Title: NADH-ubiquinone oxidoreductase chain 2 (ND2) in Homo sapiens

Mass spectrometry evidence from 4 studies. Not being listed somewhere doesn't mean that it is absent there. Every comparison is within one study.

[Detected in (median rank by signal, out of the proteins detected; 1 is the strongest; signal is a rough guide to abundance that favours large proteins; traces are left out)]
- breast	#2600 of 7300 (1 study)
- TIG-3 cells	#3400 of 6700 (1 study)

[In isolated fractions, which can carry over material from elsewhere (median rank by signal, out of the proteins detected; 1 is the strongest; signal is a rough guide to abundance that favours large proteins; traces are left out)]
- kidney tubulointerstitium, cellular fraction	#520 of 2000 (1 study)

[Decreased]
- formalin-fixed paraffin-embedded pancreas tissue from people | acinar cell carcinoma vs normal | 3-fold (n=9)
- formalin-fixed paraffin-embedded pancreas tissue from people | pancreatoblastoma vs normal | 2.8-fold (n=9)
- formalin-fixed paraffin-embedded pancreas tissue from people | pancreatic ductal adenocarcinoma vs normal | 2.1-fold (n=9)